**CELE_ZK1025.2 – Uncharacterized protein in Caenorhabditis elegans [G5EBZ9]**

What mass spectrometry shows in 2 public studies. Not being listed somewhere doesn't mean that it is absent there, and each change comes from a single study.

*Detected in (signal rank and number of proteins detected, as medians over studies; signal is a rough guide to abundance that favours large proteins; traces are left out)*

larva; no. 2000 of 3300 (1 study)
young adult; no. 3200 of 4900 (1 study)

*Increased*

whole daf-2(e1370) mutant Caenorhabditis elegans larvae; L3 larvae (exiting dauer) vs dauer larvae: quantified only in L3 larva (n=3)